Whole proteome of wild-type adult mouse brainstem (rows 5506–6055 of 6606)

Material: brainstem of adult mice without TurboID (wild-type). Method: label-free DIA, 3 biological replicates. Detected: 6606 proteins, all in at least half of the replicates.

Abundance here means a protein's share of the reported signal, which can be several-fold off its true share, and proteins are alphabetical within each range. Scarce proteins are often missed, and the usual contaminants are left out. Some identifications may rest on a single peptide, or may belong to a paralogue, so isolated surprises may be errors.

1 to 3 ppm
gene,accession
Aar2,Q9D2V5
Aasdhppt,Q9CQF6
Abca3,Q8R420
Abca8b,Q8K440
Abcc4,E9Q236
Abcc9,P70170
Abcg1,Q64343
Acvr1,P37172
Ada,P03958
Adcy1,O88444
Adgrl2,Q8JZZ7
Adprm,Q99KS6
Aig1,Q9D8B1
Akap8,Q9DBR0
Aldh16a1,Q571I9
Aldh1a3,Q9JHW9
Alox5ap,P30355
Amigo2,Q80ZD9
Amn1,B8JKV0
Amot,Q8VHG2
Anapc7,Q9WVM3
Ankrd44,B2RXR6
Anks1a,P59672
Ap4s1,Q9WVL1
Apbb1ip,Q8R5A3
Apbb2,Q9DBR4
Aph1a,Q8BVF7
Appbp2,Q9DAX9
Arhgef33,Q8BW86
Arrb2,Q91YI4
Asb6,Q91ZU1
Atf2,P16951
Atg13,Q91YI1
Atp11c,Q9QZW0
Atp9b,P98195
Aven,Q9D9K3
Azi2,Q9QYP6
B9d2,Q3UK10
Bacc1,Q9DCT6
Bbs4,Q8C1Z7
Bcar3,Q9QZK2
Bccip,Q9CWI3
Bcl2,P10417
Bcl7b,Q921K9
Bicd1,Q8BR07
Bloc1s3,Q5U5M8
Brinp2,Q6DFY8
Brk1,Q91VR8
C1ql3,Q9ESN4
Cacna1b,O55017
Cacnb2,Q8CC27
Cacng5,Q8VHW4
Cbln2,Q8BGU2
Ccdc134,Q8C7V8
Ccdc32,Q8BS39
Ccl7,Q03366
Cdc27,A2A6Q5
Cdc40,Q9DC48
Cdc73,Q8JZM7
Cdk11b,P24788
Cdk15,Q3V3A1
Cdk9,Q99J95
Cdkl5,Q3UTQ8
Cdr2,P97817
Celf6,Q7TN33
Cep97,Q9CZ62
Cfap410,Q8C6G1
Cggbp1,Q8BHG9
Cgnl1,Q6AW69
Cgrrf1,Q8BMJ7
Chchd5,Q9CQP3
Chd5,A2A8L1
Chrm3,Q9ERZ3
Chrna4,O70174
Chrnb2,Q9ERK7
Cnep1r1,Q3UJ81
Cnnm4,Q69ZF7
Cnot10,Q8BH15
Cnot4,Q8BT14
Cntn6,Q9JMB8
Col12a1,Q60847
Coprs,Q9CQ13
Cradd,O88843
Creg1,O88668
Crhbp,Q60571
Crocc,Q8CJ40
Crtc2,Q3U182
Csmd1,Q923L3
Csmd3,Q80T79
Ctdnep1,Q3TP92
Ctso,Q8BM88
Cux1,Cux1
Cx3cl1,O35188
Cyb561d2,Q9WUE3
Cyb5d2,Q5SSH8
Cyp4f14,Q9EP75
Dab1,P97318
Dcc,P70211
Dcun1d3,Q8K0V2
Ddr1,Q03146
Ddx39a,Q8VDW0
Dennd4c,A6H8H2
Depdc5,P61460
Dido1,Q8C9B9
Dixdc1,Q80Y83
Dmap1,Q9JI44
Dnajc2,P54103
Dok7,Q18PE0
Dop1a,Q8BL99
Dop1b,Q3UHQ6
Dph7,Q9CYU6
Dusp14,Q9JLY7
Dusp22,Q99N11
Dvl1,P51141
Dym,Q8CHY3
Dync2i2,Q5U4F6
Ece1,Q4PZA2
Edem3,Q2HXL6
Eef1akmt1,Q9CY45
Eeig1,Q78T81
Eepd1,Q3TGW2
Efnb2,P52800
Ehhadh,Q9DBM2
Eif1a,Q60872
Elapor1,A2AFS3
Emilin2,Q8K482
Eng,Q63961
Eogt,Q8BYW9
Epb41l4b,Q9JMC8
Epm2a,Q9WUA5
Ercc4,Q9QZD4
Evi5,P97366
Exoc6,Q8R313
Exosc1,Q9DAA6
Exosc6,Q8BTW3
Exosc8,Q9D753
Extl3,Q9WVL6
F11r,O88792
Fa2h,Q5MPP0
Fam13c,Q9DBR2
Fbxl4,Q8BH70
Fbxo42,Q6PDJ6
Fbxo44,Q8BK26
Fer,P70451
Fermt3,Q8K1B8
Fga,E9PV24
Fgf13,P70377
Fgfr1op2,Q9CRA9
Fgg,Q8VCM7
Fmo1,P50285
Fndc10,A2A9Q0
Frmpd1,A2AKB4
Fstl1,Q62356
Fyco1,Q8VDC1
Fyttd1,Q91Z49
Fzd7,Q61090
Gabra5,Q8BHJ7
Galnt13,Q8CF93
Gigyf1,Q99MR1
Gigyf2,Q6Y7W8
Glcci1,Q8K3I9
Gm11992,Q5SS90
Gorasp1,Q91X51
Gpat4,Q8K2C8
Gpatch11,Q3UFS4
Gramd1a,Q8VEF1
Gramd4,Q8CB44
Grk3,Q3UYH7
Gtpbp4,Q99ME9
Gtpbp8,Q9CY28
H1-1,P43275
Hdac1,O09106
Helz,Q6DFV5
Hgsnat,Q3UDW8
Hmbox1,Q8BJA3
Icam2,P35330
Ift46,Q9DB07
Igf1r,Q60751
Igf2r,Q07113
Igtp,Q9DCE9
Ikbkg,O88522
Ints3,Q7TPD0
Ipo13,Q8K0C1
Irf2bp1,Q8R3Y8
Irf2bp2,E9Q1P8
Itgb5,O70309
Iws1,Q8C1D8
Kcnb2,A6H8H5
Kcnh2,O35219
Kctd2,Q8CEZ0
Kctd21,Q3URF8
Kctd9,Q80UN1
Khnyn,Q80U38
Kif1c,O35071
Kif3c,O35066
Klc3,Q91W40
Lage3,Q9CR70
Leprotl1,Q9CQ74
Lgals3,P16110
Lgals8,Q9JL15
Lifr,P42703
Lig3,P97386
Limk2,O54785
Lipa,Q9Z0M5
Lipm,Q8K2A6
Lmcd1,Q8VEE1
Lpin2,Q99PI5
Lrfn2,Q80TG9
Lrrc14,Q8VC16
Lrrc75a,Q7TSF4
Lrrfip1,Q3UZ39
Lrrtm1,Q8K377
Lsm1,Q8VC85
Lsm5,P62322
Lsp1,P19973
Lurap1,Q9D6I9
Lyn,P25911
Lypd1,Q8BLC3
Maf1,Q9D0U6
Magee1,Q6PCZ4
Man2b2,O54782
Map10,Q8BJS7
Map2k5,Q9WVS7
Map4k5,Q8BPM2
Map9,Q3TRR0
Mapk14,P47811
Mapk8ip2,Q9ERE9
Marchf7,Q9WV66
Marchf8,Q9DBD2
Mast3,Q3U214
Matn4,O89029
Mcf2l,Q64096
Mcmbp,Q8R3C0
Mdk,P12025
Mettl16,Q9CQG2
Mfsd10,Q9D2V8
Mrpl34,Q99N91
Mrps14,Q9CR88
Msh6,P54276
Mt2,P02798
Mtg1,Q8R2R6
Mthfsd,Q3URQ7
Mtmr12,Q80TA6
Mttp,O08601
Myof,Q69ZN7
Nacc2,Q9DCM7
Nat10,Q8K224
Ncbp3,Q8BZR9
Nde1,Q9CZA6
Ndfip2,Q91ZP6
Nectin2,P32507
Nes,Q6P5H2
Neu3,Q9JMH7
Neu4,Q8BZL1
Nfyc,P70353
Nhsl2,B1AXH1
Nmd3,Q99L48
Nop10,Q9CQS2
Nosip,Q9D6T0
Nprl3,Q8VIJ8
Nr2f1,Q60632
Nr3c1,P06537
Nrf1,Q9WU00
Nrsn1,P97799
Nsg2,P47759
Nsmaf,O35242
Ntng2,Q8R4F1
Ntpcr,Q9CQA9
Nubp1,Q9R060
Nup188,Q6ZQH8
Ocln,Q61146
Ogfrl1,Q8VE52
Olig1,Q9JKN5
Osbp2,Q5QNQ6
Osbpl3,Q9DBS9
Otud4,B2RRE7
Otud7a,Q8R554
Pak5,Q8C015
Pank1,Q8K4K6
Parg,O88622
Parn,Q8VDG3
Pde4dip,Q80YT7
Pdlim3,O70209
Pex10,B1AUE5
Pex16,Q91XC9
Pex6,Q99LC9
Pggt1b,Q8BUY9
Pik3ip1,Q7TMJ8
Plekhb2,Q9QZC7
Plekhm2,Q80TQ5
Plpp7,Q91WB2
Plxdc1,Q91ZV7
Plxna2,P70207
Pmvk,Q9D1G2
Polr1c,P52432
Pon3,Q62087
Ppfibp2,O35711
Ppp1r17,Q9Z2E4
Ppp1r1a,Q9ERT9
Ppp1r42,Q8R1Z4
Ppp3cc,P48455
Prcp,Q7TMR0
Prkcz,Q02956
Prorsd1,Q9D820
Prp4k,Q61136
Prpf3,Q922U1
Prpf38a,Q4FK66
Prpf40b,Q80W14
Psd,Q5DTT2
Psme4,Q5SSW2
Ptbp3,Q8BHD7
Ptk7,Q8BKG3
Ptpn4,Q9WU22
Pus1,Q9WU56
Pxmp2,P42925
Pxn,Q8VI36
Rab34,Q64008
Rab36,Q8CAM5
Raet1d,Q9JI58
Ranbp10,Q6VN19
Rasip1,Q3U0S6
Rasl12,Q08AT1
Rassf2,Q8BMS9
Rassf5,Q5EBH1
Rbm15,Q0VBL3
Rdh12,Q8BYK4
Rgcc,Q9DBX1
Rgma,Q6PCX7
Ric3,Q8BPM6
Rlbp1,Q9Z275
Rnase4,Q9JJH1
Rnf130,Q8VEM1
Rnf41,Q8BH75
Robo2,Q7TPD3
Rpap1,Q80TE0
Rpp30,O88796
Rps6ka4,Q9Z2B9
Rps6kc1,Q8BLK9
Rpusd3,Q14AI6
Rragd,Q7TT45
Rrm1,P07742
Rtn4r,Q99PI8
Rundc3b,Q6PDC0
Rusc2,Q80U22
S100a4,P07091
Samd4b,Q80XS6
Sap30bp,Q02614
Sbf2,E9PXF8
Scd4,Q6T707
Scn3a,A2ASI5
Sdk2,Q6V4S5
Sec14l1,A8Y5H7
Secisbp2l,Q6A098
Sema4f,Q9Z123
Senp8,Q9D2Z4
Sepsecs,Q6P6M7
Sergef,Q80YD6
Serhl,Q9EPB5
Serpina1a/Serpina1c,P07758
Sft2d1,Q5SSN7
Sgsm2,Q80U12
Sh3pxd2a,O89032
Shisa7,Q8C3Q5
Sil1,Q9EPK6
Sin3a,Q60520
Sipa1l3,G3X9J0
Slain2,Q8CI08
Slc15a4,Q91W98
Slc18a3,O35304
Slc19a2,Q9EQN9
Slc25a35,Q5SWT3
Slc26a6,Q8CIW6
Slc35b2,Q91ZN5
Slc35b4,Q8CIA5
Slc36a4,Q8CH36
Slc39a7,Q31125
Slc45a1,Q8BIV7
Slc4a1,P04919
Slc5a5,Q99PN0
Slc6a20a/Slc6a20b,Q8VDB9
Slc6a8,Q8VBW1
Slc7a6os,Q7TPE5
Slco1a4,Q9EP96
Slitrk1,Q810C1
Smarca4,Q3TKT4
Smarcd3,Q6P9Z1
Smg1,Q8BKX6
Smim20,D3Z7Q2
Smpd4,Q6ZPR5
Smpdl3b,P58242
Snx19,Q6P4T1
Snx29,Q9D3S3
Sorcs3,Q8VI51
Spats2,Q8K1N4
Spg21,Q9CQC8
Spin2c,Q6NVE3
Spry2,Q9QXV8
Sptlc2,P97363
Sra1,Q80VJ2
Ssu72,Q9CY97
Stambpl1,Q76N33
Stat2,Q9WVL2
Steap2,Q8BWB6
Stn1,Q8K2X3
Stom,P54116
Stradb,Q8K4T3
Sympk,Q80X82
Syt17,Q920M7
Sytl5,Q80T23
Tab3,Q571K4
Tgfbi,P82198
Thg1l,Q9CY52
Tmeff2,Q9QYM9
Tmem147,Q9CQG6
Tmem168,Q91VX9
Tmem179,Q8BHH9
Tmem266,Q8BZB3
Tmem38b,Q9DAV9
Tmem59,Q9QY73
Tmem62,Q8BXJ9
Tmem9,Q9CR23
Tmtc3,Q8BRH0
Tnrc6b,Q8BKI2
Tor1a,Q9ER39
Tor1aip2,Tor1aip2
Tor1b,Q9ER41
Tprn,A2AI08
Tram1,Q91V04
Trim36,Q80WG7
Trim44,Q9QXA7
Trmt11,Q9CWH5
Tsen15,Q8R3W5
Tsen34,Q8BMZ5
Tspan4,Q9DCK3
Tspan5,P62080
Ttc5,Q99LG4
Ttll1,Q91V51
Tubgcp6,G5E8P0
Tyw5,A2RSX7
Ubac2,Q8R1K1
Ube2j2,Q6P073
Ucp3,P56501
Ufsp1,Q9CZP0
Ulk3,Q3U3Q1
Unc119b,Q8C4B4
Unk,Q8BL48
Uqcc4,Q6RUT7
Uqcc6,Q8BTC1
Uri1,Q3TLD5
Usp20,Q8C6M1
Usp25,P57080
Vamp5,Q9Z2P8
Vcpkmt,Q8C436
Vps37c,Q8R105
Wbp4,Q61048
Wipi1,Q8R3E3
Wwc2,Q6NXJ0
Xaf1,Q5NBU8
Xkr4,Q5GH67
Xkr6,E9Q6C8
Xpo4,Q9ESJ0
Xpo6,Q924Z6
Xrcc5,P27641
Xrcc6,P23475
Yap1,P46938
Yif1a,Q91XB7
Yipf1,Q91VU1
Yy1,Q00899
Zc3h4,Q6ZPZ3
Zc3hc1,Q80YV2
Zdhhc14,Q8BQQ1
Zdhhc9,P59268
Zfand5,O88878
Zfyve16,Q80U44
Zfyve27,Q3TXX3
Zgpat,Q8VDM1
Zhx3,Q8C0Q2
Zmym3,Q9JLM4
Zng1,Q8VEH6
Zswim8,Q3UHH1

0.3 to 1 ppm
symbol,accession
Abcd4,O89016
Abi3,Q8BYZ1
Adam17,Q9Z0F8
Adnp,Q9Z103
Asb1,Q9WV74
Atg14,Q8CDJ3
Atraid,Q6PGD0
Capns2,Q9D7J7
Ccdc97,Q9DBT3
Ccp110,Q7TSH4
Cd180,Q62192
Cdh5,P55284
Chd8,Q09XV5
Cyb5r4,Q3TDX8
Dhx32,Q8BZS9
Dnajc12,Q9R022
Dolpp1,Q9JMF7
Dusp12,Q9D0T2
Dync2li1,Q8K0T2
Ecd,Q9CS74
Elovl1,Q9JLJ5
Esrra,O08580
Exosc10,P56960
Flywch1,Q8CI03
Immp1l,Q9CQU8
Irs1,P35569
Kcnb1,Q03717
Kctd7,Q8BJK1
Kif21b,Q9QXL1
Kifc2,O08672
Ldlr,P35951
Limd1,Q9QXD8
Lingo2,Q3URE9
Lrfn5,Q8BXA0
Lrrtm4,Q80XG9
Map3k5,O35099
Map3k7,Q62073
Mrc2,Q64449
Mug1,P28665
Mvb12a,Q78HU3
Nelfe,P19426
Nkiras2,Q9CR56
Npr2,Q6VVW5
Ogn,Q62000
P2rx4,Q9JJX6
P2ry1,P49650
Pigz,Q8BTP0
Qtrt2,B8ZXI1
R3hcc1,Q8BSI6
Rab11a,P62492
Safb2,Q80YR5
Swap70,Q6A028
Tafa2,Q7TPG7
Taok3,Q8BYC6
Tle5,P63002
Tmem130,Q6NXM3
Tmem145,Q8C4U2
Tmem231,Q3U284
Tnip1,Q9WUU8
Trip10,Q8CJ53
Tspan8,Q8R3G9
Ttc8,Q8VD72
Tulp3,O88413
Ube2a,Q9Z255
Ulk1,O70405
Unc80,Q8BLN6
Usp34,Q6ZQ93
Vwa5b2,Q3UR50
Wls,Q6DID7
Wwc1,Q5SXA9